## Danio rerio capn9 (Calpain 9)

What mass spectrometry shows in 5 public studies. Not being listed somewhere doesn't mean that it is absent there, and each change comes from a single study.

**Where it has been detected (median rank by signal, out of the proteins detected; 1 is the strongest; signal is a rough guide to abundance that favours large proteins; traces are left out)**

- sperm: #480 of 4700 (1 study)
- larva: #660 of 6000 (1 study)
- larval trunk: #1400 of 5700 (1 study)
- embryo: #880 of 1500 (1 study)
- eye: #1800 of 2700 (1 study)